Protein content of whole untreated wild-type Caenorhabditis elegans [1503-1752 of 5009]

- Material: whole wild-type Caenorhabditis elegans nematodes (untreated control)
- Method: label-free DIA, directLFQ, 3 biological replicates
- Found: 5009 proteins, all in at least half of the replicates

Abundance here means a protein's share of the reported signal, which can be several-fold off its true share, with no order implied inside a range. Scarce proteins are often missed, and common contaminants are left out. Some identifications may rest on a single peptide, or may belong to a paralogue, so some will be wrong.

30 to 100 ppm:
Putative 1-acyl-sn-glycerol-3-phosphate acyltransferase acl-1 (acl-1) [Q93841]; ACid Phosphatase family (acp-7) [Q9GUF1]; Protein argonaute-1 (alg-1) [G5EES3]; Aldehyde dehydrogenase domain-containing protein (alh-10) [Q18822]; Amphiphysin (amph-1) [Q21004]; Aminopeptidase (anp-1) [Q22317]; AP-1 complex subunit gamma (apg-1) [Q8WQB3]; Arginase (argn-1) [A0A1X7RC97]; Autophagy-related protein 18 (atg-18) [O16466]; ATP synthase subunit a (atp-6) [P24888]; Probable uridine-cytidine kinase (B0001.4) [Q17413]; S-methyl-5'-thioadenosine phosphorylase (B0228.7) [Q09438]; Uncharacterized protein B0416.5 (B0416.5) [Q11073]; Beta carbonic anhydrase 1 (bca-1) [Q22460]; Mitotic checkpoint serine/threonine-protein kinase bub-1 (bub-1) [Q21776]; RRM domain-containing protein (C02B10.4) [O44444]; Uncharacterized protein (C08F8.3) [S6FN37]; Protein kinase domain-containing protein (C09D4.3) [O01733]; Palmitoyl-CoA hydrolase (C17C3.1) [Q9BIA9]; GST_C_6 domain-containing protein (C25H3.7) [Q8MQC1]; Sugar phosphate transporter domain-containing protein (C29H12.2) [Q18315]; Uncharacterized transporter slc-17.2 (C38C10.2) [Q03567]; DUF4440 domain-containing protein (C39D10.8) [Q95QR7]; 60S ribosome subunit biogenesis protein NIP7 homolog (C43E11.9) [P91154]; Neuropeptide-Like Protein (C45B2.2) [Q95YC7]; Putative carbonic anhydrase 5 (cah-5) [Q10462]; Striatin N-terminal domain-containing protein (cash-1) [A0A486WY88]; Probable manganese-transporting ATPase catp-8 (catp-8) [P90747].
Cystathionine beta-synthase cbs-1 (cbs-1) [G5EFH8]; CaDmium Responsive (cdr-6) [G5EET3]; DeHydrogenases, Short chain (CELE_D1054.8) [Q18946]; ATP-dependent Clp protease ATP-binding subunit clpX-like, mitochondrial (CELE_D2030.2) [P90788]; CCHC-type domain-containing protein (CELE_F07E5.5) [P91223]; L-threonine 3-dehydrogenase, mitochondrial (CELE_F08F3.4) [Q22945]; Methyltransferase FkbM domain-containing protein (CELE_F13A7.12) [Q7YTN9]; DUF7087 domain-containing protein (CELE_F17E9.5) [O61521]; Small-subunit processome (CELE_F27C1.6) [P91280]; Phosphatidylglycerophosphatase and protein-tyrosine phosphatase 1 (CELE_F28C6.8) [I2HA91]; Fungal lipase-type domain-containing protein (CELE_F28H7.3) [Q19891]; Trifunctional purine biosynthetic protein adenosine-3 (CELE_F38B6.4) [Q20143]; NADP-dependent oxidoreductase domain-containing protein (CELE_F53F1.2) [P91997]; Mitochondrial import inner membrane translocase subunit Tim21 (CELE_F56B3.11) [Q9TXR7]; Apple domain-containing protein (CELE_F56D3.1) [Q20877]; Strictosidine synthase conserved region domain-containing protein (CELE_F57C2.5) [O62265]; DUF148 domain-containing protein (CELE_F57H12.6) [O45097]; NUC153 domain-containing protein (CELE_F58B3.4) [Q20969]; NADP-dependent oxidoreductase domain-containing protein (CELE_K07C5.2) [Q21274]; Elongation factor-like 1 (CELE_K10C3.5) [O17944]; Growth hormone-inducible transmembrane protein (CELE_K11H12.8) [P91373]; Transposase (CELE_R04B5.11) [Q21708]; DeHydrogenases, Short chain (CELE_R119.3) [O61709]; MIR domain-containing protein (CELE_R12E2.13) [O61793]; DUF4476 domain-containing protein (CELE_R148.3) [Q8ITY8]; ADP-ribosylation factor-related protein 1 (CELE_R186.3) [Q22013]; VWFA domain-containing protein (CELE_R193.2) [Q9N5F6]; Peroxiredoxin-like 2A (CELE_R53.5) [Q22020].
Aminotransferase class I/classII large domain-containing protein (CELE_T04F3.1) [G5EE32]; WD repeat-containing protein 74 (CELE_T06E6.1) [O45757]; GP-PDE domain-containing protein (CELE_T12B3.3) [Q9UAW8]; Transport and Golgi organization protein 1 homolog (CELE_T22C1.6) [Q22666]; Uncharacterized protein (CELE_W06A7.2) [Q23186]; Sigma non-opioid intracellular receptor 1 (CELE_W08F4.3) [O02109]; WD_REPEATS_REGION domain-containing protein (CELE_Y111B2A.12) [E0R7L2]; FAM65 N-terminal domain-containing protein (CELE_Y37A1A.4) [G5EDU9]; Transmembrane 9 superfamily member (CELE_Y41D4A.4) [U4PRX8]; PDZ GRASP-type domain-containing protein (CELE_Y42H9AR.1) [Q9N3Y1]; Zinc carboxypeptidase A 1 (CELE_Y47G6A.19) [A0A7R9SW65]; Major facilitator superfamily (MFS) profile domain-containing protein (CELE_Y4C6B.3) [V6CLQ0]; AB hydrolase-1 domain-containing protein (CELE_Y73C8B.3) [Q9N4E2]; RNA helicase (CELE_Y94H6A.5) [Q688Z3]; Disease resistance R13L4/SHOC-2-like LRR domain-containing protein (CELE_ZK546.2) [Q23526]; Nucleolar protein 9 (CELE_ZK792.5) [Q23591]; Nematode cuticle collagen N-terminal domain-containing protein (col-140) [Q19813]; Nematode cuticle collagen N-terminal domain-containing protein (col-179) [O17642]; 2-methoxy-6-polyprenyl-1,4-benzoquinol methylase, mitochondrial (coq-5) [P34666]; Ubiquinone biosynthesis monooxygenase COQ6, mitochondrial (coq-6) [O01884]; Copine family protein 2 (cpna-2) [Q09221]; Endonuclease G, mitochondrial (cps-6) [Q95NM6]; COP9 signalosome complex subunit 1 (csn-1) [Q9GS00]; COP9 signalosome complex subunit 6 (csn-6) [Q95PZ0]; Protein ctg-1 (ctg-1) [O17907]; DreBriN 1/DreBriN-like (Where Drebrin is from Developmentally REgulated BRaIN protein) family homolog (dbn-1) [Q9XUT0]; Protein DDI1 homolog 1 (ddi-1) [Q17569]; D-aspartate oxidase 2 (ddo-2) [Q19564].
Probable ATP-dependent RNA helicase DDX52 (ddx-52) [Q21736]; Rhodanese domain-containing protein (dhs-30) [Q65ZI3]; Dynein light chain 1, cytoplasmic (dlc-1) [Q22799]; J domain-containing protein (dnj-9) [P91243]; AP-2 complex subunit mu (dpy-23) [P35603]; CCHC-type domain-containing protein (egc-2) [Q18244]; LDL receptor repeat-containing protein egg-1 (egg-1) [Q09967]; Translation initiation factor eIF2B subunit epsilon (eif-2bepsilon) [Q18994]; Tudor domain-containing protein (ekl-1) [Q19731]; Elongator complex protein 2 (elpc-2) [Q9NEW7]; Chloride intracellular channel exc-4 (exc-4) [Q8WQA4]; GILT-like protein F37H8.5 (F37H8.5) [O17861]; Uncharacterized protein F52C9.3 (F52C9.3) [Q10123]; Uncharacterized protein F54D1.6 (F54D1.6) [Q20762]; Monoglyceride lipase faah-4 (faah-4) [Q9U217]; Fatty-acid and retinol-binding protein 1 (far-1) [P34382]; GST N-terminal domain-containing protein (faxc-1) [Q9NA74]; Fungus-Induced Protein (fip-5) [Q20276]; GEX Interacting protein (gei-15) [G4SI07]; NLE domain-containing protein (gldi-1) [Q9TYV3]; SURF6 homolog gldi-11 (gldi-11) [Q23525]; glutamine synthetase (gln-6) [O02225]; Glutaredoxin domain-containing protein (glrx-21) [Q9N4P2]; GM2 Activator Protein family member (gmap-1) [G5ECE7]; GPN-loop GTPase 1 (gop-2) [P46577]; SAM50-like protein gop-3 (gop-3) [P46576]; Guanine nucleotide-binding protein alpha-1 subunit (gpa-1/goa-1/gpa-4/…) [P28051]; Glutathione peroxidase 2 (gpx-2) [O62327].
Serine/threonine-protein phosphatase PP1-alpha (gsp-1) [Q27497]; Histone deacetylase 1 (hda-1) [O17695]; HORMA domain-containing protein (him-3) [G5EBG0]; HMG (hmg-11) [G5EEL9]; FACT complex subunit ssrp1-B (hmg-3/hmg-4) [O01683]; HMG box-containing protein 5 (hmg-5) [Q94234]; CCA tRNA nucleotidyltransferase 1, mitochondrial (hpo-31) [Q93795]; RRM domain-containing protein (hrpf-2) [Q8MXR2]; Innexin-5 (inx-5) [Q23027]; InTestinal NeureXin-like (itx-1) [O45000]; JmjC domain-containing protein (jmjd-3.2) [Q19760]; EGF-like domain-containing protein (kola-5) [Q9XUF9]; KRR1 small subunit processome component (krr-1) [O16311]; Fatty acid-binding protein homolog 4 (lbp-4) [Q23092]; Galectin (lec-12) [Q5ZR27]; Galectin (lec-9) [G5EC10]; Ras protein let-60 (let-60) [P22981]; Protein lin-41 (lin-41) [Q9U489]; Spindle apparatus protein lin-5 (lin-5) [P45970]; Lissencephaly-1 homolog (lis-1) [Q9NDC9]; Low-density lipoprotein receptor-related protein (lrp-1) [Q04833]; LYSozyme (lys-8) [Q09975]; Protein mago nashi homolog (mag-1) [P49029]; Lysophospholipid acyltransferase 5 (mboa-6) [O01925]; Tubulin alpha-3 chain (mec-12) [P91910]; Dual specificity mitogen-activated protein kinase kinase mek-1 (mek-1) [Q21307]; Dual specificity mitogen-activated protein kinase kinase mek-2 (mek-2) [Q10664]; C3H1-type domain-containing protein (mex-1) [A0A8S4QD38].
Myosin regulatory light chain (mlc-4) [Q09510]; Methylmalonic aciduria type A homolog, mitochondrial (mmaa-1) [Q22111]; Mitochondrial-processing peptidase subunit beta (mppb-1) [Q23295]; 39S ribosomal protein L1, mitochondrial (mrpl-1) [Q7KPW7]; Large ribosomal subunit protein uL16m (mrpl-16) [Q22140]; Large ribosomal subunit protein bL17m (mrpl-17) [Q9N3F3]; Large ribosomal subunit protein uL2 C-terminal domain-containing protein (mrpl-2) [O45110]; Large ribosomal subunit protein mL43 (mrpl-34) [O02220]; Mitochondrial Ribosomal Protein, Large (mrpl-39) [Q4W5T0]; Large ribosomal subunit protein mL45 (mrpl-45) [Q95Y71]; Small ribosomal subunit protein uS2m (mrps-2) [O17004]; Small ribosomal subunit protein mS31 (mrps-31) [Q09261]; Mitochondrial Ribosomal Protein, Small (mrps-34) [Q21601]; DNA mismatch repair protein (msh-6) [Q9N3T8]; Zinc metalloproteinase nas-11 (nas-11) [Q21432]; RNA cytidine acetyltransferase (nath-10) [O01757]; NCK (Non-Catalytic region of tyrosine Kinase) adaptor protein family (nck-1) [Q95PX0]; NADH dehydrogenase [ubiquinone] 1 beta subcomplex subunit 5, mitochondrial (ndub-5) [H2KYV1]; NADH dehydrogenase [ubiquinone] 1 subunit C2 (nduc-2) [Q9BL33]; Probable NADH dehydrogenase [ubiquinone] flavoprotein 2, mitochondrial (nduv-2) [Q20719]; Nitrilase and fragile histidine triad fusion protein NitFhit (nft-1) [O76463]; RNA-binding protein NOB1 (nobh-1) [Q9N3D3]; Nucleolar protein 14 (nol-14) [Q9N3Q9]; Putative H/ACA ribonucleoprotein complex subunit 3 (nola-3) [Q9XVR8]; RRM domain-containing protein (nono-1) [B3GWA1]; Nanos-type domain-containing protein (nos-3) [A0A7R9XMZ3]; Nucleoporin Nup54 alpha-helical domain-containing protein (npp-1) [Q9U3B9]; Nuclear pore complex protein 14 (npp-14) [Q17602].
Nuclear pore complex protein npp-16 (npp-16) [Q7K6X4]; Nucleoporin NUP35 (npp-19) [Q09601]; TPR_MLP1_2 domain-containing protein (npp-21) [A0A486WX27]; Transmembrane protein 33 homolog (npp-25) [Q9XWV0]; Nuclear Pore complex Protein (npp-3) [Q21436]; Nuclear pore complex protein 5 (npp-5) [Q19131]; NUP160 middle TPR domain-containing protein (npp-6) [Q8T8M4]; Nematode Specific Peptide family (nsph-4.2) [G5ECF8]; CCR4-NOT transcription complex subunit 9 (ntl-9) [Q18224]; UDP-N-acetylglucosamine--peptide N-acetylglucosaminyltransferase (ogt-1) [O18158]; ethanolamine-phosphate cytidylyltransferase (pcyt-2.1) [X5LPX5]; Peptidyl-prolyl cis-trans isomerase (pinn-1) [Q9N492]; Protein kinase C-like 2 (pkc-2) [P90980]; ABC transporter domain-containing protein (pmp-1) [Q18597]; Serine/threonine-protein phosphatase 6 catalytic subunit (pph-6) [Q09496]; Prion-like-(Q/N-rich)-domain-bearing protein (pqn-53) [Q21793]; Uncharacterized protein R05D3.9 (R05D3.9/R05D3.10) [P34542]; Putative tRNA (cytidine(32)/guanosine(34)-2'-O)-methyltransferase (R74.7) [Q22031]; small monomeric GTPase (ral-1) [H2L0Q6]; RRM domain-containing protein (rbm-28) [O62325]; RRM domain-containing protein (rbm-39) [Q9N368]; E3 ubiquitin-protein ligase bre-1 (rfp-1) [P34537]; Putative ATP-dependent RNA helicase rha-2 (rha-2) [P34305]; Probable rho GDP-dissociation inhibitor (rhi-1) [Q20496]; Ammonium transporter AmtB-like domain-containing protein (rhr-1) [Q22947]; Serine/threonine-protein kinase RIO2 (riok-2) [Q95Q34]; Regulator of microtubule dynamics protein 1 (rmd-6) [Q966G0]; Endocytosis protein RME-8 (rme-8) [G5ED36].
dTDP-4-dehydrorhamnose 3,5-epimerase (rml-3) [Q17993]; RRM domain-containing protein (rnp-2) [Q21322]; RNA-binding protein rnp-4 (rnp-4) [Q21832]; Reactive oxygen species modulator 1 (romo-1) [Q93511]; Phosphatidylinositol-3-phosphatase SAC1 (sacm-1l) [Q93641]; Yeast SEC homolog (sec-24.2) [Q23368]; WD_REPEATS_REGION domain-containing protein (sec-31) [G5EFY6]; Translocation protein SEC62 (sec-62) [Q18093]; S5 DRBM domain-containing protein (sel-1) [G5EFG0]; Suppressor/enhancer of lin-12 protein 9 (sel-9) [O17528]; protein-histidine N-methyltransferase (set-27) [Q9BL48]; Sidoreflexin (sfxn-1.5) [Q22161]; Helicase SKI2W (skih-2) [Q19103]; Serine/threonine-protein phosphatase 4 regulatory subunit 3-like central domain-containing protein (smk-1) [H2KYN6]; Synaptobrevin-1 (snb-1) [O02495]; Serine palmitoyltransferase 2 (sptl-2) [Q20375]; Cuticle collagen sqt-1 (sqt-1) [P12114]; Serine/threonine-protein phosphatase 2A regulatory subunit sur-6 (sur-6) [G5EDR3]; SWI/SNF complex subunit SMARCC2 (swsn-1) [H8ESF3]; Actin-related protein 4 (swsn-6) [Q9N4N4]; Putative RNA polymerase II transcriptional coactivator (T13F2.2) [Q94045]; Putative aminopeptidase-2 (T16G12.1) [Q22531]; Putative ATP-dependent RNA helicase T26G10.1 (T26G10.1) [P34580]; Uncharacterized protein T27F2.1 (T27F2.1) [Q22836]; TAil-Anchored Protein (taap-1) [Q21525]; Putative metalloproteinase inhibitor tag-225 (tag-225) [Q21265]; Mannose-1-phosphate guanylyltransferase catalytic subunit beta (tag-335) [A3QMC8]; Mitochondrial import inner membrane translocase subunit TIM23 (timm-23) [Q9XVQ2].
GOLD domain-containing protein (tmed-3) [O44738]; Troponin I 3 (tni-3) [Q9XUN9]; Mitochondrial import receptor subunit TOM20 homolog (tomm-20) [Q19766]; tRNA (guanine(26)-N(2))-dimethyltransferase (trm-1) [Q23270]; Peptidase S1 domain-containing protein (try-14) [Q9GPA1]; TransThyretin-Related family domain (ttr-25) [Q9XXQ6]; Thioredoxin domain-containing protein (txdc-12.2) [Q9N5S7]; SUMO-activating enzyme subunit uba-2 (uba-2) [Q9NAN1]; Ubiquitin-conjugating enzyme E2 variant 1 (uev-1) [O45495]; Ubiquitin fusion degradation protein 3 homolog (ufd-3) [G5EES6]; Ubiquitin-fold modifier 1 (ufm-1) [P34661]; UDP-glucuronosyltransferase (ugt-21) [A0A061AKV1]; UDP-glucuronosyltransferase (ugt-23) [Q93242]; Putative UDP-glucuronosyltransferase ugt-47 (ugt-47) [Q21706]; UDP-glucuronosyltransferase (ugt-49) [Q17399]; Actin-binding lim zn-finger protein limatin involved in axon guidance (unc-115) [Q95QM5]; 5'-3' exoribonuclease 1 (xrn-1) [Q9BHK7]; Putative phospholipase B-like 1 (Y37D8A.2) [Q9XWV2]; Beta-lactamase-like protein 2 homolog (Y53F4B.39) [Q95Q18]; Putative 6-phosphogluconolactonase (Y57G11C.3) [O18229]; Phosphatidate cytidylyltransferase, mitochondrial (Y71F9B.2) [Q9N4G7]; Uncharacterized protein ZK1236.5 (ZK1236.5) [P34621]; Putative ATP-dependent RNA helicase ZK686.2 (ZK686.2) [P34668]; Brix domain-containing protein ZK795.3 (ZK795.3) [O62518]; C2H2-type domain-containing protein (znf-622) [Q18037]; Protein zwilch homolog (zwl-1) [Q95XP9].